Arabidopsis thaliana Kinesin-like protein KIN-14M (KIN14M)

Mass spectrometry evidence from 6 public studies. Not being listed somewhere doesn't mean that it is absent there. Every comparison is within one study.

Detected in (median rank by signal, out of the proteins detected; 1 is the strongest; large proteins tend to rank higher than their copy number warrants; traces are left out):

• seedling; rank 2600 of 4900 (2 studies, 2500 to 2600)
• root; rank 2900 of 4800 (3 studies, 400 to 5000)

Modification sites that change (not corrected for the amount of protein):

• K593 ubiquitination (K-ε-GG) (P46864): 10-day-old Arabidopsis thaliana seedlings; dexamethasone (10 µM, 6 h, VND7 induction) vs mock, in VND7-VP16-GR line: quantified only in VND7 DEX (n=4)